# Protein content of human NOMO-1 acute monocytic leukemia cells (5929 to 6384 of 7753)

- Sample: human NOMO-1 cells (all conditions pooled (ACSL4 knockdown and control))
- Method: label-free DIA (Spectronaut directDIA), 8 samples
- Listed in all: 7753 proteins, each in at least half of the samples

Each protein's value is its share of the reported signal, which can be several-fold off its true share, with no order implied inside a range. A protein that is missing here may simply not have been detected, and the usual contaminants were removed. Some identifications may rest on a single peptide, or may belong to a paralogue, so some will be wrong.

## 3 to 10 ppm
gene	accession	protein
ABAT	P80404	4-aminobutyrate aminotransferase, mitochondrial
ABCA2	Q9BZC7	ATP-binding cassette sub-family A member 2
ABHD17B	Q5VST6	Alpha/beta hydrolase domain-containing protein 17B
ABHD5	Q8WTS1	1-acylglycerol-3-phosphate O-acyltransferase ABHD5
ABITRAM	Q9NX38	Protein Abitram
ABL1	P00519	Tyrosine-protein kinase ABL1
ACACB	O00763	Acetyl-CoA carboxylase 2
ACTMAP	Q5BKX5	Actin maturation protease
ACTR5	Q9H9F9	Actin-related protein 5
ADARB1	P78563	Double-stranded RNA-specific editase 1
ADCK5	Q3MIX3	Uncharacterized aarF domain-containing protein kinase 5
ADGRE2	Q9UHX3	Adhesion G protein-coupled receptor E2
ADIPOR1	Q96A54	Adiponectin receptor protein 1
AFF4	Q9UHB7	AF4/FMR2 family member 4
AFG1L	Q8WV93	AFG1-like ATPase
AGAP1	Q9UPQ3	Arf-GAP with GTPase, ANK repeat and PH domain-containing protein 1
AGAP3	Q96P47	Arf-GAP with GTPase, ANK repeat and PH domain-containing protein 3
AGFG2	O95081	Arf-GAP domain and FG repeat-containing protein 2
AGGF1	Q8N302	Angiogenic factor with G patch and FHA domains 1
AGO3	Q9H9G7	Protein argonaute-3
AGO4	Q9HCK5	Protein argonaute-4
AKAP13	Q12802	A-kinase anchor protein 13
AKT3	Q9Y243	RAC-gamma serine/threonine-protein kinase
ALDH1B1	P30837	Aldehyde dehydrogenase X, mitochondrial
ALKBH2	Q6NS38	DNA oxidative demethylase ALKBH2
ANAPC10	Q9UM13	Anaphase-promoting complex subunit 10
ANK1	P16157	Ankyrin-1
ANKRD40	Q6AI12	Ankyrin repeat domain-containing protein 40
AP1S3	Q96PC3	AP-1 complex subunit sigma-3
AP3M2	P53677	AP-3 complex subunit mu-2
AP3S2	P59780	AP-3 complex subunit sigma-2
AP4M1	O00189	AP-4 complex subunit mu-1
AP5B1	Q2VPB7	AP-5 complex subunit beta-1
APH1B	Q8WW43	Gamma-secretase subunit APH-1B
APOL2	Q9BQE5	Apolipoprotein L2
ARFRP1	Q13795	ADP-ribosylation factor-related protein 1
ARHGEF39	Q8N4T4	Rho guanine nucleotide exchange factor 39
ASB1	Q9Y576	Ankyrin repeat and SOCS box protein 1
ASXL2	Q76L83	Putative Polycomb group protein ASXL2
ATG2B	Q96BY7	Autophagy-related protein 2 homolog B
ATG4A	Q8WYN0	Cysteine protease ATG4A
ATP11A	P98196	Phospholipid-transporting ATPase IH
ATP5PF	P18859	ATP synthase peripheral stalk subunit F6, mitochondrial
ATP9B	O43861	Probable phospholipid-transporting ATPase IIB
BAG2	O95816	BAG family molecular chaperone regulator 2
BAIAP2	Q9UQB8	BAR/IMD domain-containing adapter protein 2
BANP	Q8N9N5	Protein BANP
BCAR1	P56945	Breast cancer anti-estrogen resistance protein 1
BCORL1	Q5H9F3	BCL-6 corepressor-like protein 1
BLOC1S3	Q6QNY0	Biogenesis of lysosome-related organelles complex 1 subunit 3
BLOC1S6	Q9UL45	Biogenesis of lysosome-related organelles complex 1 subunit 6
BLTP3A	Q6BDS2	Bridge-like lipid transfer protein family member 3A
BNIP2	Q12982	BCL2/adenovirus E1B 19 kDa protein-interacting protein 2
BRCA1	P38398	Breast cancer type 1 susceptibility protein
BRD8	Q9H0E9	Bromodomain-containing protein 8
BRD9	Q9H8M2	Bromodomain-containing protein 9
BRSK2	Q8IWQ3	Serine/threonine-protein kinase BRSK2
BST2	Q10589	Bone marrow stromal antigen 2
C1orf174	Q8IYL3	UPF0688 protein C1orf174
C2orf69	Q8N8R5	Mitochondrial protein C2orf69
C8orf34	Q49A92	Uncharacterized protein C8orf34
CAMKK2	Q96RR4	Calcium/calmodulin-dependent protein kinase kinase 2
CARNMT1	Q8N4J0	Carnosine N-methyltransferase
CCDC82	Q8N4S0	Coiled-coil domain-containing protein 82
CCDC91	Q7Z6B0	Coiled-coil domain-containing protein 91
CCNC	P24863	Cyclin-C
CD300LF	Q8TDQ1	CMRF35-like molecule 1
CDC42SE1	Q9NRR8	CDC42 small effector protein 1
CDCA3	Q99618	Cell division cycle-associated protein 3
CDK11A	Q9UQ88	Cyclin-dependent kinase 11A
CDK16	Q00536	Cyclin-dependent kinase 16
CEBPZOS	A8MTT3	Protein CEBPZOS
CENATAC	Q86UT8	Centrosomal AT-AC splicing factor
CENPE	Q02224	Centromere-associated protein E
CENPM	Q9NSP4	Centromere protein M
CEP131	Q9UPN4	Centrosomal protein of 131 kDa
CEP57	Q86XR8	Centrosomal protein of 57 kDa
CFL2	Q9Y281	Cofilin-2
CFP	P27918	Properdin
CHI3L1	P36222	Chitinase-3-like protein 1
CHPF2	Q9P2E5	Chondroitin sulfate glucuronyltransferase
CHTF8	P0CG13	Chromosome transmission fidelity protein 8 homolog
CIR1	Q86X95	Corepressor interacting with RBPJ 1
CKMT1A	P12532	Creatine kinase U-type, mitochondrial
CLASRP	Q8N2M8	CLK4-associating serine/arginine rich protein
CLK3	P49761	Dual specificity protein kinase CLK3
CLN3	Q13286	Battenin
CMTR2	Q8IYT2	Cap-specific mRNA (nucleoside-2'-O-)-methyltransferase 2
CNK3/IPCEF1/IPCEF1	G9CGD6	CNK3/IPCEF1 fusion protein
CRTC1	Q6UUV9	CREB-regulated transcription coactivator 1
CSF2RA	P15509	Granulocyte-macrophage colony-stimulating factor receptor subunit alpha
CSMD1	Q96PZ7	CUB and sushi domain-containing protein 1
CST5	P28325	Cystatin-D
CWF19L2	Q2TBE0	CWF19-like protein 2
CYFIP2	Q96F07	Cytoplasmic FMR1-interacting protein 2
CYP20A1	Q6UW02	Cytochrome P450 20A1
DAPK3	O43293	Death-associated protein kinase 3
DCAKD	Q8WVC6	Dephospho-CoA kinase domain-containing protein
DCP1B	Q8IZD4	mRNA-decapping enzyme 1B
DEFA4	P12838	Defensin alpha 4
DFFA	O00273	DNA fragmentation factor subunit alpha
DHRS13	Q6UX07	Dehydrogenase/reductase SDR family member 13
DHRSX	Q8N5I4	Polyprenol dehydrogenase
DIP2A	Q14689	Disco-interacting protein 2 homolog A
DLX1/DLX6	P56177	Homeobox protein DLX-1
DNAJC16	Q9Y2G8	DnaJ homolog subfamily C member 16
DNAJC6	O75061	Auxilin
DNASE2	O00115	Deoxyribonuclease-2-alpha
DRC3	Q9H069	Dynein regulatory complex subunit 3
DSCC1	Q9BVC3	Sister chromatid cohesion protein DCC1
DTL	Q9NZJ0	Denticleless protein homolog
DTNB	O60941	Dystrobrevin beta
DTWD2	Q8NBA8	tRNA-uridine aminocarboxypropyltransferase 2
DUS1L	Q6P1R4	tRNA-dihydrouridine(16/17) synthase [NAD(P)(+)]-like
DYNC2H1	Q8NCM8	Cytoplasmic dynein 2 heavy chain 1
E2F4	Q16254	Transcription factor E2F4
ECT2	Q9H8V3	Protein ECT2
ENG	P17813	Endoglin
ENSEMBL:ENSBTAP00000032840	ENSEMBL:ENSBTAP00000032840	taurus) similar to apolipoprotein B, partial
EPB41L4B	Q9H329	Band 4.1-like protein 4B
ERCC4	Q92889	DNA repair endonuclease XPF
ERCC6	Q03468	DNA excision repair protein ERCC-6
ERG	P11308	Transcriptional regulator ERG
ETV3	P41162	ETS translocation variant 3
FAAH	O00519	Fatty-acid amide hydrolase 1
FADD	Q13158	FAS-associated death domain protein
FAM111B	Q6SJ93	Serine protease FAM111B
FAM118B	Q9BPY3	Protein FAM118B
FAM169A	Q9Y6X4	Soluble lamin-associated protein of 75 kDa
FAM234A	Q9H0X4	Protein FAM234A
FAM234B	A2RU67	Protein FAM234B
FAM83D	Q9H4H8	Protein FAM83D
FBRS	Q9HAH7	Probable fibrosin-1
FBXL19	Q6PCT2	F-box/LRR-repeat protein 19
FBXO11	Q86XK2	F-box only protein 11
FBXO9	Q9UK97	F-box only protein 9
FBXW11	Q9UKB1	F-box/WD repeat-containing protein 11
FEM1C/FEM1A	Q96JP0	Protein fem-1 homolog C
FER1L5	A0AVI2	Fer-1-like protein 5
FES	P07332	Tyrosine-protein kinase Fes/Fps
FHL5	Q5TD97	Four and a half LIM domains protein 5
FKBP7	Q9Y680	Peptidyl-prolyl cis-trans isomerase FKBP7
FLCN	Q8NFG4	Folliculin
FNIP1	Q8TF40	Folliculin-interacting protein 1
FTH1	P02794	Ferritin heavy chain
GBA2	Q9HCG7	Non-lysosomal glucosylceramidase
GFER	P55789	FAD-linked sulfhydryl oxidase ALR
GGACT	Q9BVM4	Gamma-glutamylaminecyclotransferase
GGNBP2	Q9H3C7	Gametogenetin-binding protein 2
GID4	Q8IVV7	Glucose-induced degradation protein 4 homolog
GINS2	Q9Y248	DNA replication complex GINS protein PSF2
GNA12	Q03113	Guanine nucleotide-binding protein subunit alpha-12
GNA15	P30679	Guanine nucleotide-binding protein subunit alpha-15
GON4L	Q3T8J9	GON-4-like protein
GPN2	Q9H9Y4	GPN-loop GTPase 2
GSTT1	P30711	Glutathione S-transferase theta-1
GTF3A	Q92664	Transcription factor IIIA
GTPBP2	Q9BX10	GTP-binding protein 2
GYG2	O15488	Glycogenin-2
HAGHL	Q6PII5	Hydroxyacylglutathione hydrolase-like protein
HAUS2	Q9NVX0	HAUS augmin-like complex subunit 2
HAUS6	Q7Z4H7	HAUS augmin-like complex subunit 6
HAUS8	Q9BT25	HAUS augmin-like complex subunit 8
HDAC8	Q9BY41	Histone deacetylase 8
HECA	Q9UBI9	Headcase protein homolog
HGH1	Q9BTY7	Protein HGH1 homolog
HIC2	Q96JB3	Hypermethylated in cancer 2 protein
HINT3	Q9NQE9	Adenosine 5'-monophosphoramidase HINT3
HIP1R	O75146	Huntingtin-interacting protein 1-related protein
HLCS	P50747	Biotin--protein ligase
HMGN5	P82970	High mobility group nucleosome-binding domain-containing protein 5
HMGXB4	Q9UGU5	HMG domain-containing protein 4
HOXA11	P31270	Homeobox protein Hox-A11
HPS5	Q9UPZ3	BLOC-2 complex member HPS5
ICE2	Q659A1	Little elongation complex subunit 2
IFT172	Q9UG01	Intraflagellar transport protein 172 homolog
IGF1R	P08069	Insulin-like growth factor 1 receptor
IGHE	P01854	Immunoglobulin heavy constant epsilon
ILRUN	Q9H6K1	Protein ILRUN
INO80	Q9ULG1	Chromatin-remodeling ATPase INO80
INPP5K	Q9BT40	Inositol polyphosphate 5-phosphatase K
INTS15	Q96N11	Integrator complex subunit 15
IP6K1	Q92551	Inositol hexakisphosphate kinase 1
IQGAP3	Q86VI3	Ras GTPase-activating-like protein IQGAP3
ITFG2	Q969R8	KICSTOR complex protein ITFG2
ITGA6	P23229	Integrin alpha-6
ITGAV	P06756	Integrin alpha-V
JMJD4	Q9H9V9	2-oxoglutarate and iron-dependent oxygenase JMJD4
KANSL1	Q7Z3B3	KAT8 regulatory NSL complex subunit 1
KANSL2	Q9H9L4	KAT8 regulatory NSL complex subunit 2
KCTD1	Q719H9	BTB/POZ domain-containing protein KCTD1
KCTD15	Q96SI1	BTB/POZ domain-containing protein KCTD15
KIF21A	Q7Z4S6	Kinesin-like protein KIF21A
KLHDC3	Q9BQ90	Kelch domain-containing protein 3
KMT2A	Q03164	Histone-lysine N-methyltransferase 2A
KRIT1	O00522	Krev interaction trapped protein 1
KRT8	P05787	Keratin, type II cytoskeletal 8
L1RE1	Q9UN81	LINE-1 retrotransposable element ORF1 protein
LAMTOR2	Q9Y2Q5	Ragulator complex protein LAMTOR2
LARP1B	Q659C4	La-related protein 1B
LIMD1	Q9UGP4	LIM domain-containing protein 1
LIMS1	P48059	LIM and senescent cell antigen-like-containing domain protein 1
LMBRD1	Q9NUN5	Lysosomal cobalamin transport escort protein LMBD1
LPP	Q93052	Lipoma-preferred partner
MAP3K2	Q9Y2U5	Mitogen-activated protein kinase kinase kinase 2
MAPK10	P53779	Mitogen-activated protein kinase 10
MARCHF6	O60337	E3 ubiquitin-protein ligase MARCHF6
MARF1	Q9Y4F3	Meiosis regulator and mRNA stability factor 1
MBTD1	Q05BQ5	MBT domain-containing protein 1
MCRS1	Q96EZ8	Microspherule protein 1
MCTP1	Q6DN14	Multiple C2 and transmembrane domain-containing protein 1
MCUB	Q9NWR8	Calcium uniporter regulatory subunit MCUb, mitochondrial
MCUR1	Q96AQ8	Mitochondrial calcium uniporter regulator 1
MED13	Q9UHV7	Mediator of RNA polymerase II transcription subunit 13
MED30	Q96HR3	Mediator of RNA polymerase II transcription subunit 30
MED8	Q96G25	Mediator of RNA polymerase II transcription subunit 8
MEIS3P1/MEIS1/MEIS2/…	A6NDR6	Putative homeobox protein Meis3-like 1
METAP1D	Q6UB28	Methionine aminopeptidase 1D, mitochondrial
MFGE8	Q08431	Lactadherin
MFNG	O00587	Beta-1,3-N-acetylglucosaminyltransferase manic fringe
MGAT5	Q09328	Alpha-1,6-mannosylglycoprotein 6-beta-N-acetylglucosaminyltransferase A
Mgu	P10746	Uroporphyrinogen-III synthase
MINDY3	Q9H8M7	Ubiquitin carboxyl-terminal hydrolase MINDY-3
MITD1	Q8WV92	MIT domain-containing protein 1
MMS22L	Q6ZRQ5	Protein MMS22-like
MRFAP1	Q9Y605	MORF4 family-associated protein 1
MRS2	Q9HD23	Magnesium transporter MRS2 homolog, mitochondrial
MTF2	Q9Y483	Metal-response element-binding transcription factor 2
MTFR2	Q6P444	Mitochondrial fission regulator 2
MTNAP1	Q9BSJ5	Mitochondrial nucleoid-associated protein 1
MX2	P20592	Interferon-induced GTP-binding protein Mx2
MYCBP	Q99417	c-Myc-binding protein
NAA16	Q6N069	N-alpha-acetyltransferase 16, NatA auxiliary subunit
NABP2	Q9BQ15	SOSS complex subunit B1
NAGLU	P54802	Alpha-N-acetylglucosaminidase
NAGPA	Q9UK23	N-acetylglucosamine-1-phosphodiester alpha-N-acetylglucosaminidase
NCOA2	Q15596	Nuclear receptor coactivator 2
NCOA6	Q14686	Nuclear receptor coactivator 6
NEO1	Q92859	Neogenin
NFAT5	O94916	Nuclear factor of activated T-cells 5
NFATC3	Q12968	Nuclear factor of activated T-cells, cytoplasmic 3
NFU1	Q9UMS0	NFU1 iron-sulfur cluster scaffold homolog, mitochondrial
NHEJ1	Q9H9Q4	Non-homologous end-joining factor 1
NKTR	P30414	NK-tumor recognition protein
NLRP3	Q96P20	NACHT, LRR and PYD domains-containing protein 3
NME2P1	O60361	Putative nucleoside diphosphate kinase
NMNAT1	Q9HAN9	Nicotinamide/nicotinic acid mononucleotide adenylyltransferase 1
NPAT	Q14207	Protein NPAT
NRROS	Q86YC3	Transforming growth factor beta activator LRRC33
NSL1	Q96IY1	Kinetochore-associated protein NSL1 homolog
NUDT7	P0C024	Peroxisomal coenzyme A diphosphatase NUDT7
OCRL	Q01968	Inositol polyphosphate 5-phosphatase OCRL
OSBPL1A	Q9BXW6	Oxysterol-binding protein-related protein 1
OSBPL5	Q9H0X9	Oxysterol-binding protein-related protein 5
OTUD5	Q96G74	OTU domain-containing protein 5
P4HA2	O15460	Prolyl 4-hydroxylase subunit alpha-2
PABIR2	Q7Z309	PABIR family member 2
PACSIN3	Q9UKS6	Protein kinase C and casein kinase substrate in neurons protein 3
PANX1	Q96RD7	Pannexin-1
PARP2	Q9UGN5	Poly [ADP-ribose] polymerase 2
PARP9	Q8IXQ6	Protein mono-ADP-ribosyltransferase PARP9
PAWR	Q96IZ0	PRKC apoptosis WT1 regulator protein
PDP2	Q9P2J9	[Pyruvate dehydrogenase [acetyl-transferring]]-phosphatase 2, mitochondrial
PEX13	Q92968	Peroxisomal membrane protein PEX13
PEX26	Q7Z412	Peroxisome assembly protein 26
PEX6	Q13608	Peroxisomal ATPase PEX6
PHACTR3	Q96KR7	Phosphatase and actin regulator 3
PHF20L1	A8MW92	PHD finger protein 20-like protein 1
PHLPP1	O60346	PH domain leucine-rich repeat-containing protein phosphatase 1
PI4K2B	Q8TCG2	Phosphatidylinositol 4-kinase type 2-beta
PIP4P1	Q86T03	Type 1 phosphatidylinositol 4,5-bisphosphate 4-phosphatase
PJA2	O43164	E3 ubiquitin-protein ligase Praja-2
PLCD1	P51178	1-phosphatidylinositol 4,5-bisphosphate phosphodiesterase delta-1
PLEKHF1	Q96S99	Pleckstrin homology domain-containing family F member 1
PLPP6	Q8IY26	Polyisoprenoid diphosphate/phosphate phosphohydrolase PLPP6
PMS1	P54277	PMS1 protein homolog 1
PMS2	P54278	Mismatch repair endonuclease PMS2
POLE2	P56282	DNA polymerase epsilon subunit 2
POMK	Q9H5K3	Protein O-mannose kinase
PON1	P27169	Serum paraoxonase/arylesterase 1
PPFIA4	O75335	Liprin-alpha-4
PPM1H	Q9ULR3	Protein phosphatase 1H
PPP1R11	O60927	E3 ubiquitin-protein ligase PPP1R11
PRKAB1	Q9Y478	5'-AMP-activated protein kinase subunit beta-1
PRMT9	Q6P2P2	Protein arginine N-methyltransferase 9
PROSER1	Q86XN7	Proline and serine-rich protein 1
PRPF18	Q99633	Pre-mRNA-splicing factor 18
PTGFRN	Q9P2B2	Prostaglandin F2 receptor negative regulator
PTPN13	Q12923	Tyrosine-protein phosphatase non-receptor type 13
PWWP2A	Q96N64	PWWP domain-containing protein 2A
RAB8B	Q92930	Ras-related protein Rab-8B
RABEP2	Q9H5N1	Rab GTPase-binding effector protein 2
RAD51	Q06609	DNA repair protein RAD51 homolog 1
RASAL2	Q9UJF2	Ras GTPase-activating protein nGAP
RBL1	P28749	Retinoblastoma-like protein 1
RBM23	Q86U06	Probable RNA-binding protein 23
RBM48	Q5RL73	RNA-binding protein 48
RECQL4	O94761	ATP-dependent DNA helicase Q4
RELB	Q01201	Transcription factor RelB
RELCH	Q9P260	RAB11-binding protein RELCH
RETREG2	Q8NC44	Reticulophagy regulator 2
RFK	Q969G6	Riboflavin kinase
RFX7	Q2KHR2	DNA-binding protein RFX7
RGPD1/RGPD2	P0DJD0	RANBP2-like and GRIP domain-containing protein 1
RGS18	Q9NS28	Regulator of G-protein signaling 18
RHBDF2	Q6PJF5	Inactive rhomboid protein 2
RHOF	Q9HBH0	Rho-related GTP-binding protein RhoF
RIN3	Q8TB24	Ras and Rab interactor 3
RIPOR2	Q9Y4F9	Rho family-interacting cell polarization regulator 2
RLIM	Q9NVW2	E3 ubiquitin-protein ligase RLIM
RNASEH1	O60930	Ribonuclease H1
RNF170	Q96K19	E3 ubiquitin-protein ligase RNF170
RNF31	Q96EP0	E3 ubiquitin-protein ligase RNF31
RNF34	Q969K3	E3 ubiquitin-protein ligase RNF34
RPF1	Q9H9Y2	Ribosome production factor 1
RPL37	P61927	Large ribosomal subunit protein eL37
RPP21	Q9H633	Ribonuclease P protein subunit p21
RPP25	Q9BUL9	Ribonuclease P protein subunit p25
RRAGA	Q7L523	Ras-related GTP-binding protein A
RRAS2	P62070	Ras-related protein R-Ras2
RTN2	O75298	Reticulon-2
RUBCNL	Q9H714	Protein associated with UVRAG as autophagy enhancer
SBNO2	Q9Y2G9	Protein strawberry notch homolog 2
SDHAF1	A6NFY7	Succinate dehydrogenase assembly factor 1, mitochondrial
SEMA4C	Q9C0C4	Semaphorin-4C
SEMA6B	Q9H3T3	Semaphorin-6B
SENP5	Q96HI0	Sentrin-specific protease 5
SENP7	Q9BQF6	Sentrin-specific protease 7
SEPTIN5	Q99719	Septin-5
SERF2	P84101	Small EDRK-rich factor 2
SERINC3	Q13530	Serine incorporator 3
SGMS1	Q86VZ5	Phosphatidylcholine:ceramide cholinephosphotransferase 1
SGO1	Q5FBB7	Shugoshin 1
SGPP1	Q9BX95	Sphingosine-1-phosphate phosphatase 1
SH2B2	O14492	SH2B adapter protein 2
SH2D4A	Q9H788	SH2 domain-containing protein 4A
SH3BGRL2	Q9UJC5	SH3 domain-binding glutamic acid-rich-like protein 2
SIDT2	Q8NBJ9	SID1 transmembrane family member 2
SIGLEC7	Q9Y286	Sialic acid-binding Ig-like lectin 7
SIPA1L1	O43166	Signal-induced proliferation-associated 1-like protein 1
SKA1	Q96BD8	SKA complex subunit 1
SKA2	Q8WVK7	Spindle and kinetochore-associated protein 2
SKOR1	P84550	SKI family transcriptional corepressor 1
SLC12A7	Q9Y666	Solute carrier family 12 member 7
SLC1A3	P43003	Excitatory amino acid transporter 1
SLC29A3	Q9BZD2	Equilibrative nucleoside transporter 3
SLC6A6	P31641	Sodium- and chloride-dependent taurine transporter
SLCO4A1	Q96BD0	Solute carrier organic anion transporter family member 4A1
SLFN13	Q68D06	Schlafen family member 13
SLFN5	Q08AF3	Schlafen family member 5
SMG6	Q86US8	Telomerase-binding protein EST1A
SMG9	Q9H0W8	Nonsense-mediated mRNA decay factor SMG9
SMIM12	Q96EX1	Small integral membrane protein 12
SMTN	P53814	Smoothelin
SNRK	Q9NRH2	SNF-related serine/threonine-protein kinase
SNX20	Q7Z614	Sorting nexin-20
SNX24	Q9Y343	Sorting nexin-24
SNX8	Q9Y5X2	Sorting nexin-8
SORBS3	O60504	Vinexin
SOWAHA	Q2M3V2	Ankyrin repeat domain-containing protein SOWAHA
SP2	Q02086	Transcription factor Sp2
SPATS2L	Q9NUQ6	SPATS2-like protein
SPDL1	Q96EA4	Protein Spindly
SPINT2	O43291	Kunitz-type protease inhibitor 2
SPOP	O43791	Speckle-type POZ protein
SREBF2	Q12772	Sterol regulatory element-binding protein 2
SSX2IP	Q9Y2D8	Afadin- and alpha-actinin-binding protein
STON2	Q8WXE9	Stonin-2
STX3	Q13277	Syntaxin-3
STX6	O43752	Syntaxin-6
SURF6	O75683	Surfeit locus protein 6
SYNJ1	O43426	Synaptojanin-1
TAB2	Q9NYJ8	TGF-beta-activated kinase 1 and MAP3K7-binding protein 2
TACC2	O95359	Transforming acidic coiled-coil-containing protein 2
TADA1	Q96BN2	Transcriptional adapter 1
TADA2B	Q86TJ2	Transcriptional adapter 2-beta
TADA3	O75528	Transcriptional adapter 3
TBC1D17	Q9HA65	TBC1 domain family member 17
TBC1D7	Q9P0N9	TBC1 domain family member 7
TBCK	Q8TEA7	TBC domain-containing protein kinase-like protein
TCIRG1	Q13488	V-type proton ATPase 116 kDa subunit a 3
TCTN3	Q6NUS6	Tectonic-3
TECPR2	O15040	Tectonin beta-propeller repeat-containing protein 2
TENT2	Q6PIY7	Poly(A) RNA polymerase GLD2
TFPT	P0C1Z6	TCF3 fusion partner
THAP12	O43422	52 kDa repressor of the inhibitor of the protein kinase
TK2	O00142	Thymidine kinase 2, mitochondrial
TMED3	Q9Y3Q3	Transmembrane emp24 domain-containing protein 3
TMEM101	Q96IK0	Transmembrane protein 101
TMEM14DP/TMEM14B	A8MWL7	Transmembrane protein 14DP
TMEM161A	Q9NX61	Transmembrane protein 161A
TMEM175	Q9BSA9	Endosomal/lysosomal proton channel TMEM175
TMEM201	Q5SNT2	Transmembrane protein 201
TMEM222	Q9H0R3	Transmembrane protein 222
TMEM237	Q96Q45	Transmembrane protein 237
TMF1	P82094	TATA element modulatory factor
TNIP1	Q15025	TNFAIP3-interacting protein 1
TOP3B	O95985	DNA topoisomerase 3-beta-1
TRAF3IP3	Q9Y228	TRAF3-interacting JNK-activating modulator
TRIM13	O60858	E3 ubiquitin-protein ligase TRIM13
TRIM44	Q96DX7	Tripartite motif-containing protein 44
TRIP10	Q15642	Cdc42-interacting protein 4
TRMT61B	Q9BVS5	tRNA (adenine(58)-N(1))-methyltransferase, mitochondrial
TRMU	O75648	Mitochondrial tRNA-specific 2-thiouridylase 1
TRPM2	O94759	Transient receptor potential cation channel subfamily M member 2
TTC13	Q8NBP0	Tetratricopeptide repeat protein 13
TTC14	Q96N46	Tetratricopeptide repeat protein 14
TTL	Q8NG68	Tubulin--tyrosine ligase
TTYH3	Q9C0H2	Protein tweety homolog 3
TUBE1	Q9UJT0	Tubulin epsilon chain
TYW3	Q6IPR3	tRNA wybutosine-synthesizing protein 3 homolog
TYW5	A2RUC4	tRNA wybutosine-synthesizing protein 5
UBE2E3	Q969T4	Ubiquitin-conjugating enzyme E2 E3
UBE2G2	P60604	Ubiquitin-conjugating enzyme E2 G2
UBE3D	Q7Z6J8	E3 ubiquitin-protein ligase E3D
UBL5	Q9BZL1	Ubiquitin-like protein 5
UBQLN2	Q9UHD9	Ubiquilin-2
ULK1	O75385	Serine/threonine-protein kinase ULK1
UNK	Q9C0B0	RING finger protein unkempt homolog
URGCP	Q8TCY9	Up-regulator of cell proliferation
USP1	O94782	Ubiquitin carboxyl-terminal hydrolase 1
UTP11	Q9Y3A2	Probable U3 small nucleolar RNA-associated protein 11
UXT	Q9UBK9	Protein UXT
VAMP3	Q15836	Vesicle-associated membrane protein 3
VAMP4	O75379	Vesicle-associated membrane protein 4
VAT1L	Q9HCJ6	Synaptic vesicle membrane protein VAT-1 homolog-like
VEZF1	Q14119	Vascular endothelial zinc finger 1
VPS37A	Q8NEZ2	Vacuolar protein sorting-associated protein 37A
VWA5A	O00534	von Willebrand factor A domain-containing protein 5A
WDR20	Q8TBZ3	WD repeat-containing protein 20
WDR54	Q9H977	WD repeat-containing protein 54
WDR59	Q6PJI9	GATOR2 complex protein WDR59
WWP2	O00308	NEDD4-like E3 ubiquitin-protein ligase WWP2
XYLT2	Q9H1B5	Xylosyltransferase 2
YBEY	P58557	Endoribonuclease YbeY
YIF1A	O95070	Protein YIF1A
YOD1	Q5VVQ6	Ubiquitin thioesterase OTU1
ZBTB21	Q9ULJ3	Zinc finger and BTB domain-containing protein 21
ZC3H8	Q8N5P1	Zinc finger CCCH domain-containing protein 8
ZFYVE16	Q7Z3T8	Zinc finger FYVE domain-containing protein 16
ZNF100	Q8IYN0	Zinc finger protein 100
ZNF276	Q8N554	Zinc finger protein 276
ZNF316	A6NFI3	Zinc finger protein 316
ZNF317	Q96PQ6	Zinc finger protein 317
ZNF430	Q9H8G1	Zinc finger protein 430
ZNF521	Q96K83	Zinc finger protein 521
ZNF574	Q6ZN55	Zinc finger protein 574
ZNF579	Q8NAF0	Zinc finger protein 579
ZNF609	O15014	Zinc finger protein 609
ZNF646	O15015	Zinc finger protein 646
ZNF761	Q86XN6	Zinc finger protein 761
ZNF773	Q6PK81	Zinc finger protein 773
ZNF845	Q96IR2	Zinc finger protein 845
ZNF865	P0CJ78	Zinc finger protein 865
ZRSR2	Q15696	U2 small nuclear ribonucleoprotein auxiliary factor 35 kDa subunit-related protein 2
ZWINT	O95229	Outer kinetochore KNL1 complex subunit ZWINT